# AAD16 Putative aryl-alcohol dehydrogenase AAD16, Saccharomyces cerevisiae

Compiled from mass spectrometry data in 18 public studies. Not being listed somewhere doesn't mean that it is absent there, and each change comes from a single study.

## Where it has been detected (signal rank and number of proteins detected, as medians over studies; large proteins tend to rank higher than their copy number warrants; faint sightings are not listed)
- meiotic cells — no. 1600 of 2600 (1 study)
- cultured cells — no. 1900 of 3500 (12 studies, middle half 1800 to 2400)

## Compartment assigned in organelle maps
- cytosol — yeast cells

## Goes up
- wild-type Saccharomyces cerevisiae cells grown in SCD medium; tunicamycin (4 h) vs untreated: 2.8× (n=4)
- Saccharomyces cerevisiae cells; Hsf1 depletion with Msn2/Msn4 deletion vs wild type, at 42 °C for 60 min: 2.7× (n=3)
- Saccharomyces cerevisiae cells; 2 h recovery vs YPE growth, wild type: 1.9× (n=3)
- Saccharomyces cerevisiae BY4741 rrp6 deletion cells vs Saccharomyces cerevisiae BY4741 wild-type cells; rrp6 deletion vs wild type, both naive: 5.9× (n=4)
- whole-cell homogenate of Saccharomyces cerevisiae (strain SSY122) cells grown in SCD medium; 2 ug/ml tunicamycin (3 h) vs untreated: quantified only in tunicamycin (n=3)
- whole-cell lysates of W303 yeast expressing V5-Pdr3; PSD1 overexpression import stress vs no stress: 2× (n=3)

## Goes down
- Saccharomyces cerevisiae W303-derived yeast cells; pho81 deletion vs wild type, both under phosphate starvation: 1.7× (n=3)
- Saccharomyces cerevisiae W303-derived yeast cells; atg13 pho81 double deletion vs wild type, both under phosphate starvation: 1.5× (n=3)
- Saccharomyces cerevisiae W303-derived yeast cells; atg13 deletion vs wild type, both under nitrogen starvation: 2.1× (n=3)
- Saccharomyces cerevisiae W303-derived yeast cells; atg13 pho81 double deletion vs wild type, both under nitrogen starvation: 1.8× (n=3)
- whole-cell lysates of W303 yeast expressing V5-Pdr3; Su9 presequence-Mge1 vs native Mge1, both under PSD1 overexpression stress: 2× (n=3)
- whole cells of Saccharomyces cerevisiae strain BY4741; oleate vs glucose as carbon source: 4× (n=4)